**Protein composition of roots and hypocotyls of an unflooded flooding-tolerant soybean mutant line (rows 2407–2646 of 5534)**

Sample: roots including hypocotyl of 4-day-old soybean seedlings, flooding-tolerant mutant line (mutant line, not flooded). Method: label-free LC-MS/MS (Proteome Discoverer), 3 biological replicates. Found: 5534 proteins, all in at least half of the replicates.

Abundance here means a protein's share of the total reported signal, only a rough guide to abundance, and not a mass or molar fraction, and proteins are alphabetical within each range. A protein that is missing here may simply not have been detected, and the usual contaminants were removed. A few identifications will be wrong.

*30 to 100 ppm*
• ALDH6B2 (Methylmalonate-semialdehyde dehydrogenase (CoA acylating))
• ANS3 (Anthocyanidin synthase 2)
• C6SXK0 (RRM domain-containing protein)
• C6T1U5 (Mitochondrial pyruvate carrier)
• C6T225 (Uncharacterized protein)
• C6T504 (Aldedh domain-containing protein)
• C6T863 (CTP_transf_like domain-containing protein)
• C6TAN6 (Biotin synthase)
• C6TDX4 (Aldo_ket_red domain-containing protein)
• C6TE22 (PHD domain-containing protein)
• C6TED4 (Ras-related protein RHN1)
• C6TJ33 (C2H2-type domain-containing protein)
• C6TK57 (Outer envelope pore protein 37, chloroplastic)
• CYP35 (Peptidylprolyl isomerase)
• CYP7 (Peptidyl-prolyl cis-trans isomerase)
• CYP81E11 (Cytochrome P450 monooxygenase CYP81E11)
• GLYMA_02G165000 (Pyruvate kinase C-terminal domain-containing protein)
• GLYMA_03G177400 (Ribos_L4_asso_C domain-containing protein)
• GLYMA_04G021600 (Expansin)
• GLYMA_04G222400 (Chalcone-flavonone isomerase family protein)
• GLYMA_04G233700 (Importin N-terminal domain-containing protein)
• GLYMA_07G206800 (Cysteine synthase)
• GLYMA_08G233300 (Peptidase C14 caspase domain-containing protein)
• GLYMA_08G351900 (Fe2OG dioxygenase domain-containing protein)
• GLYMA_11G084200 (GRIP domain-containing protein)
• GLYMA_12G079200 (Uncharacterized protein)
• GLYMA_12G141600 (NADP-dependent oxidoreductase domain-containing protein)
• GLYMA_13G106200 (RNA helicase)
• GLYMA_14G001400 (Exocyst complex component)
• GLYMA_15G107900 (F-ATPase gamma subunit)
• GLYMA_15G168700 (Glutaredoxin domain-containing protein)
• GLYMA_16G066200 (Succinate dehydrogenase [ubiquinone] iron-sulfur subunit, mitochondrial)
• GLYMA_17G091000 (Aldedh domain-containing protein)
• GLYMA_18G279800 (PMR5N domain-containing protein)
• GLYMA_20G188000 (Cytochrome P450 77A3)
• LOC100305975 (Small ribosomal subunit protein uS9c)
• LOC100306559 (PHB domain-containing protein)
• LOC100306653 (Uncharacterized protein)
• LOC100499729 (Photosystem I reaction center subunit N, chloroplastic)
• LOC100499746 (Ribosomal protein L35A)
• LOC100499833 (SUI1 domain-containing protein)
• LOC100499870 (NAD(P)H dehydrogenase (quinone))
• LOC100500034 (FAS1 domain-containing protein)
• LOC100526873 (NADH dehydrogenase [ubiquinone] iron-sulfur protein 4, mitochondrial)
• LOC100527071 (VOC domain-containing protein)
• LOC100775232 (Rab-GAP TBC domain-containing protein)
• LOC100775609 (CNH domain-containing protein)
• LOC100776048 (Serine/threonine-protein phosphatase)
• LOC100776465 (SHNi-TPR domain-containing protein)
• LOC100776864 (NAD(P)-bd_dom domain-containing protein)
• LOC100777292 (LysM domain-containing protein)
• LOC100778616 (L-gulonolactone oxidase)
• LOC100779559 (RCC1-like domain-containing protein)
• LOC100780000 (TPR_REGION domain-containing protein)
• LOC100781584 (2-hydroxyacyl-CoA lyase)
• LOC100782224 (Remorin C-terminal domain-containing protein)
• LOC100783163 (Polyadenylate-binding protein)
• LOC100785300 (Methyltransferase type 11 domain-containing protein)
• LOC100785506 (galactinol--sucrose galactosyltransferase)
• LOC100785602 (Aspartic proteinase)
• LOC100785827 (ATP-dependent Clp protease proteolytic subunit)
• LOC100787009 (NAD(P)-bd_dom domain-containing protein)
• LOC100787663 (Phosphopyruvate hydratase)
• LOC100788164 (Aspartate--tRNA ligase)
• LOC100788576 (Uncharacterized protein)
• LOC100788930 (4-hydroxy-tetrahydrodipicolinate synthase)
• LOC100789869 (O-phosphoserine phosphohydrolase)
• LOC100789909 (UDP-glucose 4,6-dehydratase)
• LOC100790090 (RNA helicase)
• LOC100791079 (MIF4G domain-containing protein)
• LOC100791487 (Methyltransferase type 11 domain-containing protein)
• LOC100791908 (Mitochondrial carnitine/acylcarnitine carrier-like protein)
• LOC100793045 (NAD(P)H dehydrogenase (quinone))
• LOC100793203 (Flavin-containing monooxygenase)
• LOC100794017 (Pentacotripeptide-repeat region of PRORP domain-containing protein)
• LOC100794546 (Uncharacterized protein)
• LOC100794560 (Ribosome-recycling factor, chloroplastic)
• LOC100795390 (Actin-related protein 4)
• LOC100795409 (Transmembrane protein 214-A)
• LOC100795497 (NAD(P)H-hydrate epimerase)
• LOC100796049 (Methyltransferase type 11 domain-containing protein)
• LOC100796999 (SAC domain-containing protein)
• LOC100799660 (Beta-glucosidase)
• LOC100800947 (Uncharacterized protein)
• LOC100804582 (Pentacotripeptide-repeat region of PRORP domain-containing protein)
• LOC100804807 (ABC-type xenobiotic transporter)
• LOC100805156 (CTLH domain-containing protein)
• LOC100805369 (SAICAR synthetase)
• LOC100808498 (Importin subunit alpha)
• LOC100809667 (Uncoupling protein)
• LOC100810288 (DNA-directed RNA polymerase subunit beta)
• LOC100810829 (Acyl-coenzyme A oxidase)
• LOC100811383 (DUF3700 domain-containing protein)
• LOC100811750 (Agmatine deiminase)
• LOC100812643 (phospholipid:diacylglycerol acyltransferase)
• LOC100813077 (Protein TIC 100)
• LOC100815850 (Ribosomal_S7 domain-containing protein)
• LOC100816312 (Methyltransferase PMT26)
• LOC100817321 (non-specific serine/threonine protein kinase)
• LOC100818892 (Protein SWEETIE)
• LOC100819593 (COP9 signalosome complex subunit 4)
• LOC100819759 (Glycine-rich protein)
• LOC100820075 (Shikimate O-hydroxycinnamoyltransferase)
• LOC100820094 (Uncharacterized protein)
• LOC102666284 (Ribokinase)
• LOC102668537 (Methyltransferase)
• PAP25 (Purple acid phosphatase)
• SFERH-2 (Ferritin)
• SG-4 (Glycosyltransferase)
• SMT2-1 (Methyltransferase)
• sra2 (Small GTP-binding protein)

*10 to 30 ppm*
• argS (Arginyl-tRNA synthetase)
• C6SXL7 (SGNH_hydro domain-containing protein)
• C6T2V7 (Phytocyanin domain-containing protein)
• C6T531 (Ribosomal_L18e/L15P domain-containing protein)
• C6T8B0 (Elongation factor 1-gamma)
• C6T8W8 (PsbP domain-containing protein)
• C6T9Q7 (ATP-dependent Clp protease proteolytic subunit)
• C6TAV4 (AB hydrolase-1 domain-containing protein)
• C6TBA9 (40S ribosomal protein S8)
• C6TCQ7 (Transmembrane protein 184C)
• C6TFH1 (Uncharacterized protein)
• C6TKZ5 (Anamorsin homolog)
• C6TM75 (Isopentenyl-diphosphate Delta-isomerase)
• Cor2 (Cold-regulated protein)
• GLYMA_01G245700 (J domain-containing protein)
• GLYMA_02G000900 (BolA-like protein)
• GLYMA_02G013600 (Proteasome subunit alpha type)
• GLYMA_03G230600 (DUF538 family protein)
• GLYMA_06G135800 (60S acidic ribosomal protein P1)
• GLYMA_09G120200 (DNA topoisomerase (ATP-hydrolyzing))
• GLYMA_09G249200 (Thioredoxin domain-containing protein)
• GLYMA_10G150000 (CTLH domain-containing protein)
• GLYMA_10G214000 (Ureidoglycolate hydrolase)
• GLYMA_12G092900 (Uncharacterized protein)
• GLYMA_13G055400 (Uncharacterized protein)
• GLYMA_13G119900 (t-SNARE coiled-coil homology domain-containing protein)
• GLYMA_13G160400 (AAI domain-containing protein)
• GLYMA_14G211700 (Hydroxyisourate hydrolase)
• GLYMA_15G115500 (Inositol-1-monophosphatase)
• GLYMA_15G133700 (alpha-glucosidase)
• GLYMA_15G148900 (TCTP domain-containing protein)
• GLYMA_16G023700 (Importin N-terminal domain-containing protein)
• GLYMA_16G043900 (Calcium load-activated calcium channel)
• GLYMA_17G021400 (Inosine/uridine-preferring nucleoside hydrolase domain-containing protein)
• GLYMA_18G072500 (DNA damage-inducible protein 1)
• GLYMA_20G150900 (DUF3700 domain-containing protein)
• LOC100305603 (CMP/dCMP-type deaminase domain-containing protein)
• LOC100305716 (Uncharacterized protein)
• LOC100305813 (UBC core domain-containing protein)
• LOC100499656 (Small ribosomal subunit protein bS20c)
• LOC100499912 (Ribosomal_S10 domain-containing protein)
• LOC100500054 (AP complex subunit sigma)
• LOC100500068 (Histone H2A)
• LOC100500317 (PSI subunit V)
• LOC100500660 (GRAM domain-containing protein)
• LOC100527402 (Fiber protein Fb15)
• LOC100776067 ((1->3)-beta-glucan endohydrolase)
• LOC100777187 (ER membrane protein complex subunit 10)
• LOC100778237 (Xyloglucan endotransglucosylase/hydrolase)
• LOC100778732 (Amidase domain-containing protein)
• LOC100778892 ((1->3)-beta-glucan endohydrolase)
• LOC100780736 (type I protein arginine methyltransferase)
• LOC100781311 (Protein kinase domain-containing protein)
• LOC100782110 (Annexin)
• LOC100782537 (W2 domain-containing protein)
• LOC100783346 (NTP_transferase domain-containing protein)
• LOC100783399 (Leucine-rich repeat protein)
• LOC100784244 (MI domain-containing protein)
• LOC100784349 (CBS domain-containing protein)
• LOC100784577 (Beta-adaptin-like protein)
• LOC100785022 (Methionine aminopeptidase)
• LOC100785159 (Endoplasmic reticulum transmembrane protein)
• LOC100785792 (Vesicle tethering protein Uso1/P115-like head domain-containing protein)
• LOC100786047 (Uncharacterized protein)
• LOC100786073 (Apyrase)
• LOC100787551 (ATP citrate synthase)
• LOC100787614 (Trafficking protein particle complex subunit 13)
• LOC100788174 (Protein EXORDIUM-like 2)
• LOC100788622 (Insulin-degrading enzyme-like 1, peroxisomal)
• LOC100790693 (4HBT domain-containing protein)
• LOC100790904 (Protein TIC 40, chloroplastic)
• LOC100791511 (Peptidase A1 domain-containing protein)
• LOC100792055 (NAD(P)-bd_dom domain-containing protein)
• LOC100793289 (Endoglucanase)
• LOC100795105 (Importin N-terminal domain-containing protein)
• LOC100795673 (Glycine cleavage system P protein)
• LOC100795772 (Importin N-terminal domain-containing protein)
• LOC100796187 (Protein RETICULATA-RELATED 4, chloroplastic)
• LOC100798677 (Fructose-bisphosphate aldolase)
• LOC100798787 (Sucrose-phosphate synthase)
• LOC100799179 (Glyco_hydro_18 domain-containing protein)
• LOC100799282 (Peptidase S54 rhomboid domain-containing protein)
• LOC100799609 (Uncharacterized protein)
• LOC100799793 (Malate dehydrogenase)
• LOC100799992 (AMP-binding domain-containing protein)
• LOC100800199 (Abhydrolase_3 domain-containing protein)
• LOC100800305 (Pathogen-related protein)
• LOC100800844 (Malic enzyme)
• LOC100802057 (AMMECR1 domain-containing protein)
• LOC100803376 (TOG domain-containing protein)
• LOC100803858 (Phytocyanin domain-containing protein)
• LOC100804134 (Protein transport protein SEC23)
• LOC100804210 (Protein kinase domain-containing protein)
• LOC100804651 (Amine oxidase)
• LOC100805159 (MSP domain-containing protein)
• LOC100805404 (Phospholipase A-2-activating protein)
• LOC100806647 (Alpha-mannosidase)
• LOC100807155 (RRM domain-containing protein)
• LOC100807734 (Endoplasmic reticulum vesicle transporter C-terminal domain-containing protein)
• LOC100808049 (Protein FATTY ACID EXPORT 3, chloroplastic)
• LOC100808051 (Glyco_transf_20 domain-containing protein)
• LOC100808237 (K Homology domain-containing protein)
• LOC100809212 (Tubulin--tyrosine ligase-like protein 12 SET-like domain-containing protein)
• LOC100809343 (Ribosomal_L6e_N domain-containing protein)
• LOC100809557 (Senescence-associated carboxylesterase 101)
• LOC100810004 (Endo-1,3(4)-beta-glucanase)
• LOC100810307 (Uncharacterized protein)
• LOC100810522 (NADH dehydrogenase [ubiquinone] flavoprotein 1, mitochondrial)
• LOC100811267 (RRM domain-containing protein)
• LOC100811548 (Uncharacterized protein)
• LOC100811654 (60S ribosomal protein L12)
• LOC100811755 (Glutamine cyclotransferase)
• LOC100814667 (ABC transporter B family member 1)
• LOC100814891 (UVR domain-containing protein)
• LOC100814949 (Foie-gras_1 domain-containing protein)
• LOC100815246 (PKS_ER domain-containing protein)
• LOC100815928 (RING-type E3 ubiquitin transferase)
• LOC100816316 (RanBD1 domain-containing protein)
• LOC100816539 (Ig-like domain-containing protein)
• LOC100818031 (Usp domain-containing protein)
• LOC100818986 (Alba domain-containing protein)
• LOC100819211 (MHD domain-containing protein)
• LOC100819345 (Import inner membrane translocase subunit)
• LOC100819623 (Protein phosphatase 2A structural subunit)
• LOC106794117 (RNA helicase)
• LOC547601 (DUF3700 domain-containing protein)
• rpl2-A (Large ribosomal subunit protein uL2cz)
• rps3 (Small ribosomal subunit protein uS3c)
• SGF14e (SGF14e)